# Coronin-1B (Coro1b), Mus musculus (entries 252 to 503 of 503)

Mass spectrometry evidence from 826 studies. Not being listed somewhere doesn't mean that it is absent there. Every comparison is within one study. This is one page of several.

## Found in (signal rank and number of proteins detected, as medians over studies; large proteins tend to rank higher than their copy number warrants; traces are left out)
* left atrium	no. 1300 of 5300 (2 studies, 1200 to 1400)
* Th17 cells	no. 1200 of 4600 (2 studies, 1200 to 1300)
* CLU177 cells	no. 1200 of 4100 (1 study)
* circle of Willis	no. 1200 of 4000 (1 study)
* hypothalamus	no. 1100 of 3900 (9 studies, middle half 700 to 1800)
* 4-cell embryo	no. 1100 of 3600 (2 studies, 1100 to 1200)
* lens fiber cells	no. 880 of 2300 (1 study)
* brainstem	no. 1300 of 5000 (2 studies, 1100 to 1500)
* kidney abscess (Mus musculus with Staphylococcus aureus)	no. 850 of 2100 (1 study)
* caudate putamen	no. 710 of 1500 (1 study)
* hepatocytes	no. 1200 of 3900 (5 studies, 620 to 2500)
* lung fibroblasts	no. 1600 of 7100 (1 study)
* heart left ventricle	no. 1200 of 4200 (5 studies, 1100 to 1400)
* nucleus accumbens	no. 830 of 1900 (3 studies, 670 to 930)
* BMA3.1A7 cells	no. 1500 of 5500 (1 study)
* lung tumor-derived cells	no. 840 of 1800 (1 study)
* Th2 cells	no. 1700 of 7200 (2 studies, 780 to 2600)
* colon tuft cells	no. 570 of 830 (1 study)
* prostate	no. 1100 of 3100 (2 studies, 1000 to 1200)
* ascites	no. 780 of 1500 (2 studies, 660 to 910)
* cortical cultures	no. 1100 of 2700 (2 studies, 420 to 1700)
* B16 cells	no. 1600 of 5600 (1 study)
* Hepa 1-6 cells	no. 1600 of 6100 (2 studies, 1400 to 1800)
* retinal progenitor cells	no. 1500 of 4700 (1 study)
* oocytes and preimplantation embryos	no. 1100 of 2600 (1 study)
* hematopoietic stem cells	no. 830 of 1500 (3 studies, 660 to 2300)
* cardiomyocytes	no. 1300 of 3900 (2 studies, 1200 to 1400)
* NCU10K cells	no. 1300 of 3600 (1 study)
* ventral mesencephalon	no. 830 of 1500 (1 study)
* primary hepatocytes	no. 1500 of 4900 (2 studies)
* astrocytes	no. 1800 of 6800 (2 studies, 1600 to 1900)
* diaphragm	no. 1700 of 6100 (1 study)
* medial forebrain bundle	no. 830 of 1500 (1 study)
* full-grown oocytes	no. 1300 of 3800 (2 studies, 1100 to 1600)
* MIN6 cells	no. 1600 of 5600 (2 studies, 1100 to 2200)
* cecal submucosal edema	no. 990 of 2100 (1 study)
* saliva	no. 1100 of 2700 (1 study)
* C2C12 myotubes	no. 1400 of 3700 (4 studies, 450 to 1900)
* hippocampal neurons	no. 1900 of 7300 (2 studies, 1600 to 2200)
* N9 microglia	no. 1800 of 6300 (1 study)
* tail tendon	no. 1100 of 2300 (1 study)
* cortical projection neurons	no. 860 of 1400 (1 study)
* C2C12 myoblasts	no. 950 of 1700 (1 study)
* spermatogonia	no. 1800 of 5900 (2 studies, 1100 to 2400)
* Hoxb8 progenitor cells	no. 1600 of 4800 (1 study)
* pancreatic ductal adenocarcinoma xenograft (Homo sapiens with Mus musculus)	no. 1300 of 2800 (1 study)
* gastruloids	no. 1700 of 5000 (1 study)
* right ventricle	no. 1700 of 4900 (3 studies, 1100 to 1900)
* back skin dermis	no. 1100 of 1900 (1 study)
* skeletal muscle fibers	no. 1000 of 1800 (1 study)
* NSC-34 cells	no. 1900 of 6300 (1 study)
* 2-cell embryo	no. 1100 of 1800 (2 studies, 990 to 1100)
* spinal cord neural stem cells	no. 1800 of 5400 (1 study)
* skeletal muscle	no. 1500 of 3700 (9 studies, middle half 1300 to 1900)
* activated T cells	no. 1200 of 2300 (1 study)
* MPC3 cells	no. 1200 of 2500 (1 study)
* left ventricle	no. 1700 of 4900 (4 studies, 1100 to 2000)
* embryonic stem cells	no. 1800 of 5000 (25 studies, middle half 1200 to 2500)
* heart	no. 1600 of 4000 (28 studies, middle half 1200 to 1800)
* kidney cortex	no. 1000 of 1700 (1 study)
* mixed forebrain culture	no. 1500 of 3300 (1 study)
* cardiac endothelial cells	no. 1200 of 2100 (1 study)
* cortical cultures (Mus musculus with Human alphaherpesvirus 1)	no. 1700 of 4100 (1 study)
* dentate gyrus granule cell layer	no. 1600 of 3700 (1 study)
* germinal vesicle oocytes	no. 1600 of 3800 (2 studies, 1100 to 2100)
* neural stem cells	no. 1700 of 4000 (3 studies, 970 to 1800)
* quadriceps muscle	no. 1700 of 4200 (2 studies, 1700 to 1800)
* metaphase II oocytes	no. 1100 of 1600 (1 study)
* renal proximal tubule cells	no. 1200 of 2000 (1 study)
* soleus muscle	no. 1900 of 4900 (4 studies, 1600 to 2100)
* 1-cell embryo	no. 1200 of 2000 (2 studies, 1000 to 1400)
* reticulocytes	no. 1200 of 1900 (1 study)
* hippocampal CA pyramidal cell layer	no. 1700 of 3800 (1 study)
* rectus femoris muscle	no. 1400 of 2700 (1 study)
* aortic root	no. 1400 of 2400 (1 study)
* muscle-tendon junction	no. 1600 of 3400 (1 study)
* RAW264.7 cells (Mus musculus with Streptococcus suis)	no. 1500 of 2800 (1 study)
* muscle	no. 1700 of 3500 (1 study)
* fetal liver HSPCs	no. 1700 of 3800 (1 study)
* tibialis anterior muscle	no. 1600 of 3000 (1 study)
* urine	no. 1300 of 2000 (1 study)
* gastrocnemius muscle	no. 2000 of 4100 (3 studies, 1800 to 2300)
* ML-1 cells	no. 2600 of 7000 (1 study)
* B16-F10 cells	no. 2800 of 7400 (1 study)
* Pfa1 embryonic fibroblasts	no. 1800 of 2800 (1 study)
* heart infarct border zone	no. 1900 of 2900 (1 study)
* Neuro-2a cells	no. 3000 of 6900 (3 studies, 1200 to 3100)
* sperm	no. 2600 of 4600 (2 studies, 2400 to 2800)
* mini-oocytes	no. 3000 of 6000 (1 study)
* hippocampal graft (Homo sapiens with Mus musculus)	no. 3900 of 7600 (1 study)
* mammary xenograft tumor (Homo sapiens with Mus musculus)	no. 5100 of 8100 (1 study)

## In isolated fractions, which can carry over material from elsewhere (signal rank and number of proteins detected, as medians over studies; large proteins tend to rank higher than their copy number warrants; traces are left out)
* cerebral cortex, synaptic fraction	no. 120 of 1700 (1 study)
* iKras PDAC cells, OOPS organic phase	no. 160 of 2600 (1 study)
* bone marrow neutrophils, neutrophil extracellular traps	no. 230 of 4600 (1 study)
* splenic dendritic cells, plasma membrane	no. 130 of 1400 (1 study)
* C2C12 cells, nucleus	no. 270 of 5800 (1 study)
* bone marrow neutrophils, neutrophil extracellular traps (Mus musculus with SFTS virus)	no. 300 of 4200 (1 study)
* T-cell blasts, T-cell immunological synaptosomes	no. 320 of 3300 (1 study)
* mesothelial cells, cytosol	no. 360 of 4200 (1 study)
* liver, post-nuclear supernatant	no. 350 of 3800 (1 study)
* GT1-7 cells, mitochondria	no. 350 of 3400 (1 study)
* gonadal white adipocytes, culture medium	no. 550 of 6900 (1 study)
* lung, extracellular vesicles	no. 410 of 3600 (1 study)
* hippocampus, cytosol	no. 630 of 7800 (1 study)
* lung, nuclear extract	no. 630 of 7400 (1 study)
* small intestinal epithelial cells, cytosol	no. 570 of 4900 (1 study)
* bone marrow, cytoplasm	no. 710 of 7300 (1 study)
* T-cell blasts, exosomes	no. 470 of 3100 (1 study)
* cerebral cortex, cytosol	no. 770 of 8200 (1 study)
* brain microvessels, microvascular fragments	no. 820 of 9100 (1 study)
* brain endothelial cells, culture medium	no. 410 of 2000 (1 study)
* hippocampus, soluble fraction	no. 360 of 1500 (1 study)
* pancreatic cancer cells, culture medium	no. 510 of 2800 (1 study)
* embryonic stem cells, nucleus	no. 680 of 4900 (2 studies, 570 to 800)
* cortical neuron neurites, neurites	no. 680 of 4500 (1 study)
* bone marrow-derived macrophages, culture medium	no. 360 of 1200 (1 study)
* liver, extracellular matrix	no. 560 of 2800 (1 study)
* 9091 pancreatic cancer cells, culture medium	no. 550 of 2700 (1 study)
* small intestinal epithelial cells, membranes	no. 860 of 6400 (1 study)
* mesothelial cells, membranes	no. 830 of 6000 (1 study)
* brown adipocytes, mitochondria	no. 620 of 3200 (1 study)
* cerebral cortex, synaptoneurosomes	no. 1000 of 8600 (1 study)
* cerebral cortex, synaptosomes	no. 890 of 6400 (2 studies, 860 to 920)
* dermal microvascular endothelial cells, extracellular vesicles	no. 650 of 3300 (1 study)
* liver, mitochondria	no. 510 of 2000 (1 study)
* brown adipose tissue, mitochondria	no. 760 of 4300 (1 study)
* MH-S cells, extracellular vesicles	no. 760 of 4300 (1 study)
* heart left ventricle, soluble fraction	no. 740 of 3800 (1 study)
* retina, membranes	no. 790 of 4200 (1 study)
* hippocampus, synaptosomes	no. 890 of 5000 (3 studies, 880 to 960)
* spleen, integral membranes	no. 600 of 2200 (1 study)
* hepatic stellate cells, cytosol	no. 710 of 3100 (1 study)
* astrocytes, culture medium	no. 760 of 3400 (1 study)
* cortical neuron soma, soma	no. 1100 of 5800 (1 study)
* embryonic stem cells, nuclear extract	no. 820 of 3200 (2 studies, 520 to 1100)
* bone marrow, membranes	no. 1400 of 8500 (1 study)
* liver, nuclear extract	no. 1200 of 6500 (1 study)
* cancer-associated fibroblasts, culture medium	no. 880 of 3400 (1 study)
* inferior colliculus, synaptosome-enriched P2 fraction	no. 1100 of 4700 (1 study)
* striatum, synaptosomes	no. 1500 of 7800 (1 study)
* hepatic stellate cells, membranes	no. 1000 of 3900 (1 study)
* brain endothelial cells, extracellular vesicles	no. 1200 of 4900 (1 study)
* liver, cytoplasm	no. 1500 of 6600 (1 study)
* kidney, nuclear extract	no. 1600 of 7200 (1 study)
* stem cells, chromatin	no. 1200 of 4300 (1 study)
* pluripotent stem cells, chromatin	no. 1500 of 5600 (1 study)
* C2C12 cells, cytoplasm	no. 1900 of 6900 (1 study)

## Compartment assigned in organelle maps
* actin cytoskeleton	kidney, liver, E14TG2a cells

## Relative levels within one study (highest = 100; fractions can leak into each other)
* mesangial cells 100, glomerular endothelial cells 61, podocytes 50
* lung 100, thymus 86, spleen 83, kidney 10
* tendon 100, muscle-tendon junction 38, skeletal muscle 29
* cultured microglia 100, microglia 95, BV-2 cells 48
* spleen 100, gonadal adipose tissue 59, subcutaneous white adipose tissue 56, bone marrow 49, down to heart 25
* fractions of 4T1 cells: large extracellular vesicles 100, motile vesicles 71, blebbisomes 53, small extracellular vesicles 47, down to 2800 g pellet 47

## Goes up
* Myc knockout vs control, in splenic follicular B cells from mice, sorted and activated in culture with anti-IgM and IL-4 for 24 h: 1.5x (n=3)
* Compound 27 Elovl1 inhibitor (7 days) vs vehicle, in membrane fraction of bone marrow cells from INR leukemic mice co-cultured with bone marrow endothelial cells: 1.6x (n=3)
* 4 weeks vs 1 week of age, in brain of C57BL/6J mice: 1.6x (n=9)
* DSS colitis day 10 vs healthy, in decellularized extracellular matrix of colon from mice: 1.8x (n=5)
* 50 nM rapamycin (40 h) vs DMSO in Ctu1 knockout cells, in mouse EPP2 pancreatic cancer cells with doxycycline-induced Cas9: 1.7x (n=5)
* 50 nM rapamycin (40 h) vs DMSO in Elp3 knockout cells, in mouse EPP2 pancreatic cancer cells with doxycycline-induced Cas9: 1.5x (n=5)
* 72 h vs 0 h, in mouse embryonic stem cell-derived gastruloids: 1.5x (n=3)
* 96 h vs 0 h, in mouse embryonic stem cell-derived gastruloids: 1.5x (n=3)
* heterozygous Chchd10 mutant knock-in vs wild type, in heart tissue of mice: 1.8x (n=4)
* hypoxia (10% O2) 24 h vs normoxia, in mouse HL-1 cardiomyocyte cells: 2x (n=3)
* hypoxia (10% O2) 48 h vs normoxia, in mouse HL-1 cardiomyocyte cells: 2x (n=3)
* day 4 neutrophils vs day 0 progenitors, control cells, in neutrophils differentiated from mouse Hoxb8 cells for 4 days vs mouse Hoxb8 cell-derived progenitors, before differentiation: 3.5x (n=3)
* Pam3CSK4 (100 ng/mL, 6 h) vs untreated, in immortalized bone-marrow-derived macrophages from mice: 2.1x (n=3)
* transfected Kdo2-lipid A (1 ng/mL, 24 h) vs untreated, in immortalized bone-marrow-derived macrophages from mice: 1.5x (n=3)
* Pam3CSK4 priming then transfected Kdo2-lipid A vs untreated, in immortalized bone-marrow-derived macrophages from mice: 2.4x (n=3)
* Pam3CSK4 priming then transfected lipid IVa vs untreated, in immortalized bone-marrow-derived macrophages from mice: 1.8x (n=3)
* unilateral ureteral obstruction vs sham operation, in kidney of adult mice: 2.2x (n=5)
* Neisseria OMVs (50 µg/mL, 24 h) vs PBS, in mouse macrophages in culture: 1.7x (n=3)
* poly(I:C) (10 µg/ml, 24 h) vs untrained, in macrophages differentiated in culture from mouse Hoxb8 progenitors with M-CSF: 1.5x (n=4)
* lean-mouse adipocyte EVs (ultracentrifugation) vs vehicle, in SILAC heavy-labelled mouse MIN6 insulinoma cells: 1.5x (n=4)
* 24 h 2D culture of primary hepatocytes vs whole liver, in primary hepatocytes isolated from liver of adult male C57BL/6NTac mice and 2D-cultured vs liver of adult male C57BL/6NTac mice: 2.5x (n=8)
* Pkp2 conditional knockout vs control, in right ventricle of mice: 1.6x (n=5)
* imiquimod with vehicle gel vs vehicle gel only, in back skin of adult mice: 1.7x (n=6)
* 4 weeks vs 1 week of age, in spleen of C57BL/6J mice: 2.1x (n=10)

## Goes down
* low-quality vs standard-quality feeder layer, medium at 16 h, in conditioned medium of lethally irradiated mouse 3T3-J2 fibroblast feeder cells: 3.1x (n=3)
* LPS + IL-4 stimulation vs naive, in primary B cells from mouse lymph nodes, activated in culture: 2x (n=3)
* activated vs naive, in primary B cells from mouse lymph nodes: 2.7x (n=3)
* LPS and IL-4 (24 h) vs naive, in CD19+ B cells sorted from lymph nodes of adult C57BL/6 mice: 1.9x (n=3)
* anti-CD40 + IL-4 (40 h) vs naive, in B cells purified from lymph nodes of adult C57BL/6 mice: 2.1x (n=3)
* anti-IgM + anti-CD40 (40 h) vs naive, in B cells purified from lymph nodes of adult C57BL/6 mice: 2x (n=3)
* anti-IgM + anti-CD40 + IL-4 (40 h) vs naive, in B cells purified from lymph nodes of adult C57BL/6 mice: 2.2x (n=3)
* anti-IgM + IL-4 (40 h) vs naive, in B cells purified from lymph nodes of adult C57BL/6 mice: 2.1x (n=3)
* cold (5 °C) vs thermoneutral (30 °C), 3 weeks, in small-protein-enriched blood plasma of male C57BL/6J mice: 1.7x (n=8)
* aged vs postnatal day 25, in brain of mice: 1.9x (n=3)
* insulin (10 nM, 6 h) vs untreated, in conditioned serum-free medium of differentiated C2C12 myotubes: 1.6x (n=5)
* CD3/CD28 activation for 24 h vs non-stimulated, empty vector, in primary CD4+ T cells from mice transduced with an empty vector: 1.6x (n=4)
* CD3/CD28 activation for 48 h vs non-stimulated, empty vector, in primary CD4+ T cells from mice transduced with an empty vector: 2.2x (n=4)
* CD3/CD28 stimulation for 48 h vs not stimulated, Foxk1 knockout, in CD8+ T cells from wild-type mice: 2.5x (n=4)
* insulin glargine vs vehicle, in Atm knockout, in cerebellum of adult mice: 1.6x (n=3)
* neonatal vs normal-hearing adult, in cochleae of male BALB/c mice vs cochleae of adult male BALB/c mice: 2.8x (n=3)
* wild-type C. rodentium-attached cells (6 dpi) vs uninfected, in EpCAM+ colonic epithelial cells sorted from distal colon of C57BL/6 mice: 2.9x (n=3)
* CRM12 C. rodentium-attached cells (6 dpi) vs uninfected, in EpCAM+ colonic epithelial cells sorted from distal colon of C57BL/6 mice: 2.9x (n=3)
* C. rodentium-attached vs non-attached cells, CRM12 infection at 6 dpi, in EpCAM+ colonic epithelial cells sorted from distal colon of C57BL/6 mice: 1.5x (n=3)
* ZNG1 mutant vs wild type, both with Beng50, in cultured mouse cells with mutant ZNG1 vs cultured mouse cells with wild-type ZNG1: 1.8x (n=4)
* CYLD-deficient vs wild-type, day 4 of reprogramming, in mouse embryonic fibroblasts and early iPSC colonies during reprogramming with Yamanaka factors: 2.5x (n=3)
* 48 h of epiblast-like cell induction vs untreated, in mouse embryonic stem cells (E14TG2a) differentiated towards epiblast-like cells: 1.7x (n=4)
* 72 h of epiblast-like cell induction vs untreated, in mouse embryonic stem cells (E14TG2a) differentiated towards epiblast-like cells: 1.5x (n=4)
* serum/LIF steady state vs 2iL ground state, in mouse E14Tg2a embryonic stem cells: 1.7x (n=3)
* epiblast-like stem cells (72 h) vs 2iL ground state, in mouse E14Tg2a embryonic stem cells: 1.9x (n=3)
* 2iL to serum/LIF for 3 days vs 2iL, in mouse E14Tg2a embryonic stem cells: 2.2x (n=3)
* 2iL to serum/LIF for 7 days vs 2iL, in mouse E14Tg2a embryonic stem cells: 1.8x (n=3)
* CHIR99021 only (PD0325901 withdrawn) for 3 days vs 2iL, in mouse E14Tg2a embryonic stem cells: 1.5x (n=3)
* epiblast-like cells (48 h differentiation) vs naive embryonic stem cells, both wild type, in epiblast-like cells differentiated for 48 h from mouse J1 embryonic stem cells vs naive mouse J1 embryonic stem cells cultured in 2i/LIF: 1.6x (n=3)
* LPS (6 h) vs untreated, in immortalized mouse macrophages (wild type): 1.5x (n=3)
* LPS (24 h) vs untreated, in immortalized mouse macrophages (wild type): 1.5x (n=3)
* LPS (6 h) vs untreated, in MARCKS knockout cells, in immortalized mouse macrophages with CRISPR MARCKS knockout: 1.9x (n=3)
* LPS (24 h) vs untreated, in MARCKS knockout cells, in immortalized mouse macrophages with CRISPR MARCKS knockout: 1.7x (n=3)
* wild-type Citrobacter rodentium infection vs uninfected, in intestinal epithelial cells isolated from the colon of mice: 1.6x (n=2)
* DEN-induced tumor vs saline-treated liver, in mitochondria isolated from liver of adult C3H/HeJ mice: 1.9x (n=8)
* DEN-induced tumor vs nontumor tissue of DEN-treated mice, in mitochondria isolated from liver of adult C3H/HeJ mice: 1.8x (n=9)
* Western diet with sugar water vs low-fat control diet, in liver of adult male B6129SF1/J mice: 3.3x (n=10)
* low arginine vs normal arginine medium, both with DMSO, in mouse MBEC4 brain microvascular endothelial cells: 1.6x (n=3)
* low arginine vs normal arginine medium, both with GCN2iB, in mouse MBEC4 brain microvascular endothelial cells: 1.6x (n=3)
* osmotic stress (sucrose 450 mosm/L, 24 h) vs control medium, both Bpgm knockdown, in mouse embryonic fibroblast (MEF) cells: 1.6x (n=5)
* APP NL-G-F knock-in vs wild type, 12 months old, in CD11b-positive microglia isolated from cerebrum of mice: 1.8x (n=3)
* 4F mini-oocytes (day 21) vs in vivo fully grown oocytes, in oocyte-like cells (mini-oocytes) induced in culture from mouse embryonic stem cells vs fully grown oocytes collected from ovaries of mice: 3.1x (n=3)
* 8F mini-oocytes (day 21) vs in vivo fully grown oocytes, in oocyte-like cells (mini-oocytes) induced in culture from mouse embryonic stem cells vs fully grown oocytes collected from ovaries of mice: 3.7x (n=3)
* 24 h activation with anti-CD3/CD28 vs resting, young mice, in naive CD4+ T cells purified from spleens of mice: 1.9x (n=3)
* valinomycin with oleic acid vs valinomycin alone, in mouse NIH-3T3 fibroblasts: 1.6x (n=3)

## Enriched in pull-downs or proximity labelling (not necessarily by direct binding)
* PKA phospho-substrate antibody pull-down vs IgG control, in anti-PKA phospho-substrate (RRXS/T) pull-downs from wild-type mouse brain: quantified only in PKA substrate IP (n=4)
* Camk2a-TurboID neuron pull-down vs no-TurboID control pull-down, in streptavidin pull-downs from cortex of adult mice: 7.7x (n=3)
* BirA*-β-Pix proximity labelling vs BirA* control, in streptavidin pull-downs of biotinylated proteins from mouse im-PSC-C2 pancreatic fibroblasts: 2.2x (n=3)
* HNF1B pull-down vs IgG control, in chromatin immunoprecipitates from formaldehyde-crosslinked kidney of C57BL/6N mice: 48x (n=4)
* APEX2-CCNF biotinylation with biotin-phenol vs without biotin-phenol, in streptavidin pull-downs from mouse N2a cells stably expressing myc-APEX2-CCNF: 2x (n=3)
* Hic-5-BirA* pull-down vs BirA* empty vector pull-down, in streptavidin pull-downs of nuclear fractions from mouse squamous cell carcinoma cells expressing FAK: 10x (n=3)

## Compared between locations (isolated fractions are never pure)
* big EVs vs small EVs, in Mus musculus 4T1 cells: 5.5x higher (n=3)
* MoVes vs small EVs, in extracellular vesicles from mouse 4T1 breast cancer cells: 1.6x higher (n=3)
* MoVes vs large EVs, in extracellular vesicles from mouse 4T1 breast cancer cells: 1.6x lower (n=3)
* brain capillary fraction vs whole brain lysate, in Mus musculus: 1.5x lower (n=4)
* GFP-positive interneurons vs GFP-negative cells, both from sham mice, in Mus musculus: 2.1x lower (n=6)
* GFP-positive interneurons vs GFP-negative cells, both sham, in Mus musculus: 2.4x lower (n=6)
* BFP-positive vs reporter-negative cells, in FACS-sorted cells from mouse embryonic stem cell-derived gastruloids: 1.5x higher (n=3)
* kidney vs liver, ZT7, in Mus musculus nuclear extract: 1.6x lower (n=3)
* abscess vs cortex, 4 days post infection, in Mus musculus: quantified only in Abscess 4 dpi (n=3)
* lung vs kidney, in Mus musculus: 8.9x higher (n=3)
* lung vs liver, ZT7, in Mus musculus nuclear extract: 2.3x higher (n=3)
* lung vs liver, ZT10, in Mus musculus nuclear extract: 1.8x higher (n=3)
* mesangial cells vs endothelial cells, in Mus musculus: 1.6x higher (n=5)
* pDC vs cDC1, in Mus musculus: 1.5x lower (n=4)
* TIS vs parental cell lysate, in Mus musculus T-cell blasts: 6.8x higher (n=3)
* exosomes vs parental cell lysate, in Mus musculus T-cell blasts: 5.7x higher (n=3)
* TIS vs parental cell lysate, in Mus musculus T-cell blasts: 8.7x higher (n=3)
* exosomes vs parental cell lysate, in Mus musculus T-cell blasts: 2.9x higher (n=3)
* tendon vs central muscle, in soleus muscle of mice, dissected into parts: 3.3x higher (n=4)
* tendon vs muscle-tendon junction, in soleus muscle of mice, dissected into parts: 2.5x higher (n=4)

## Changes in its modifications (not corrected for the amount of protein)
* S413 phosphorylation (Q9WUM3): insulin stimulation vs no insulin, both untreated, in 3T3-L1 adipocytes differentiated in culture from fibroblasts: 2.7x higher (n=4)
* S415 phosphorylation (Q9WUM3): EPO vs untreated, wild-type JAK2, in mouse Ba/F3 pro-B cells expressing JAK2: 1.9x higher (n=4)
* S415 phosphorylation (Q9WUM3): ruxolitinib and EPO vs EPO alone, wild-type JAK2, in mouse Ba/F3 pro-B cells expressing JAK2: 2x lower (n=4)